== Uncharacterized protein ANR2 (ANR2), Saccharomyces cerevisiae [P36090] ==

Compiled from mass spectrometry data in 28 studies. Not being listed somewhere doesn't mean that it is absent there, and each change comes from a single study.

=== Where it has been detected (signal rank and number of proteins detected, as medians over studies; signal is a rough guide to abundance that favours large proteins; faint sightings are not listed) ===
cultured cells; rank 2300 of 3800 (21 studies, middle half 2100 to 2600)

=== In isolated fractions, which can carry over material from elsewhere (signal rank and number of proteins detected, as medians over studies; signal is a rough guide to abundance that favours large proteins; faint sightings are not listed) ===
cultured cells, vacuoles; rank 350 of 2100 (1 study)
cultured cells, vacuolar membrane; rank 450 of 2600 (1 study)

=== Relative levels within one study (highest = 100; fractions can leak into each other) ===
fractions of cultured cells: ER membranes, Rtn1 immunoisolation 100, carbonate-washed membranes 18, crude membranes 11, whole 6
fractions of cultured cells: 6,000 g pellet 100, 3,000 g pellet 87, 1,000 g pellet 74, 12,000 g pellet 55, down to 24,000 g pellet 32

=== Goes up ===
Zeocin vs untreated, in wild-type cells, in chromatin fraction of alpha-factor G1-arrested Saccharomyces cerevisiae cells: 1.4× (n=3)

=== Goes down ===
desiccated and rehydrated soluble fraction vs total lysate, in clarified lysate of Saccharomyces cerevisiae BY4742 cells from log-phase culture: 2.2× (n=3)

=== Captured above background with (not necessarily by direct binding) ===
His-Hsc82 pull-down vs untagged strain pull-down, in cobalt-affinity pull-downs from UV-irradiated Saccharomyces cerevisiae W303 cells: quantified only in His-Hsc82 WT (n=3)
ALFA-tagged Lcb1 pull-down vs untagged control pull-down, in anti-ALFA pull-downs from Saccharomyces cerevisiae cells: 5.2× (n=3)
ALFA-tagged Lcb1 lacking transmembrane helix 1 pull-down vs untagged control pull-down, in anti-ALFA pull-downs from Saccharomyces cerevisiae cells: 6.8× (n=3)

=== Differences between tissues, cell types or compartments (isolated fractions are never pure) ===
Elo3-isolated ER membranes vs whole cell lysate, in Saccharomyces cerevisiae cells expressing Elo3 bait grown in SCD complete medium: 3.2× higher (n=3)
Rtn1-isolated ER membranes vs whole cell lysate, in Saccharomyces cerevisiae cells expressing Rtn1 bait grown in SCD complete medium: 2.7× higher (n=3)

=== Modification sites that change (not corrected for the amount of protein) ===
S3 phosphorylation (P36090): nitrogen starvation vs exponential growth, wild type, in Saccharomyces cerevisiae wild-type cells grown in synthetic dextrose complete medium: 1.9× higher (n=6)